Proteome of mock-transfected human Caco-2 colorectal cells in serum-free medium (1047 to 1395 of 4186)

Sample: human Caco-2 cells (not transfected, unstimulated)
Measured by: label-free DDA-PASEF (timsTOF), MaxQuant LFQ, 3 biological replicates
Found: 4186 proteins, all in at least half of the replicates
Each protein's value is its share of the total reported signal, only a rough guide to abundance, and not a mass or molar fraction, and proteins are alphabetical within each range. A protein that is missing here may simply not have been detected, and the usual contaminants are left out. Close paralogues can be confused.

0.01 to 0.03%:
AASDHPPT
ABCF2
ACADVL
ACO1
ACSF2
ACSL5
ACSS2
ACTL6A
ACY1
ADD3
AHCYL1/AHCYL2
AK6
ALDH3A2
ALDH9A1
AP1G1
AP1S1
AP2A1
AP2A2
AP3B1
AP3S1
ARAP1
ARF5
ARFGAP1
ARFGAP2
ARID3A
ARMT1
ARPC5L
ARRB1
ASL
ASPM
ATP1B3
ATP6V1G1
AUP1
BAIAP2L1
BAX
BPNT1
BRI3BP
BSG
BTF3L4
CARHSP1
CARS1
CASP7
CASP8
CBFB
CCDC124
CCDC47
CCNB1
CD81
CD9
CDC73
CDH1
CDK5RAP1
CERS2
CES1
CHMP5
CLIP2
CLPP
CNDP2
CNP
COLGALT1
COMT
COPS2
COPS3
CORO1C
COTL1
CRKL
CRYZ
CSDE1
CSTF1
CUL1
CUL3
CYCS
CYFIP1
CYRIB
DARS2
DAZAP1
DCPS
DCTN2
DDC
DDX39A
DFFA
DHFR
DNAJC8
DNM2
DPYSL3
DTYMK
DUSP3
DYNC1LI1
DYNC1LI2
DYNLT3
EDF1
EEA1
EEF1AKMT4-ECE2/EEF1AKMT4/ECE2
EEF1E1
EIF2B1
EIF2B4
EIF3K
EMD
ENOPH1
FAHD2A
FAM50A
FAM98A
FBLN1
FDFT1
FLNC
FOCAD
FTO
GALM
GFUS
GMDS
GNAS/GNAL
GNPAT
GNPNAT1
GOSR1
GRHPR
GSTA2/GSTA1
GTF2F1
GTF2F2
GTPBP4
HACD3
HCFC1
HEATR5B
HLA-A
HMCES
HMGB3
HMGN3
HMOX2
HNRNPR
HOOK2
HPDL
HSD17B7
IDH3B
IGF2
IGF2BP2
ILK
ILVBL
ISOC1
IST1
ITPA
ITPR3
JPT2
KEAP1
KPNA1
KPNA6/KPNA5
LAMP2
LAMTOR1
LARP1
LASP1
LONP1
LRP1
LSM14A
LSM14B
LSM4
LTN1
LUC7L3
MANF
MAPRE3
MARK2
MCTS1
MDN1
MESD
METAP1
MGMT
MGST2
MLF2
MMS19
MPDU1
MRE11
MRI1
MRTO4
MTA2
MTA3
MTHFD2
MTREX
MYADM
MYDGF
MYG1
MYH14
MYL1/MYL3
NAA10
NAA50
NADK2
NCAPD2
NCAPG
NCBP1
NCKAP1
NCLN
NDUFAF2
NEDD4L
NFATC2
NFATC2IP
NFS1
NLRP2
NOP2
NPM3
NSDHL
NTMT1
NUDCD1
NUDCD2
NUDT4/NUDT4B
NUP133
NUP155
NUP205
NUP37
NUP50
NUP98
OSBPL3
P4HA2
PAF1
PARD3
PARVB
PAWR
PCBD1
PCNP
PCYT2
PDCD10
PDHX
PDS5A
PFDN5
PGLS
PGM3
PIN1
PITPNB
PLIN2
PMPCB
PNPT1
POGLUT3
POLD2
POR
PPAT
PPP5C
PPP6C
PRCC
PRDX4
PRKAA1
PRMT5
PRPF6
PRPS2
PRPSAP2
PRRC2C
PRXL2A
PSAP
PSMD9
PSMG1
PSPH
PTGES2
PTPN1
PTRH2
PYCR2
PYGB
PYM1
RAB10
RAB14
RAB8A
RAC1
RANBP3
RBM12
RBM26
RBM8A
RBMX/RBMXL1
RBX1
RECQL
RELA
RFC1
RGPD3/RGPD4
RHEB
RHOA
RIDA
RIOK1
RNASEH2A
ROCK2
RPA3
RPS6KA1
RTKN
RWDD1
SACM1L
SAMHD1
SARS2
SART3
SCARB2
SCP2
SEC16A
SEC23B
SEC24A
SEC31A
SEC61A1
SEPHS1
SF3A3
SGPL1
SGTA
SH3BGRL3
SHTN1
SKIC8
SLC25A3
SLC39A14
SLC7A5
SMARCA5
SMARCE1
SMC4
SNRNP70
SNRPA1
SNRPD1
SPAG9
SPTLC1
SRM
SRP72
SRSF11
SSBP1
SSR4
STK24
STK39
STT3B
SUMO1/SUMO1P1
SUPT5H
SWAP70
TBL2
TCEA1
TIPRL
TKFC
TM9SF2
TMED7/TICAM2
TMEM97
TMF1
TPP1
TRIP10
TRMT10C
TSFM
TST
TXLNA
TXNDC12
UBA3
UBAP2L
UBE2M
UBLCP1
UBR4
UBXN1
UCK2
UIMC1
UQCRC2
VAMP8
VTA1
WBP11
XRN2
YARS2
YTHDF2
YTHDF3
ZMPSTE24
ZPR1
ZYX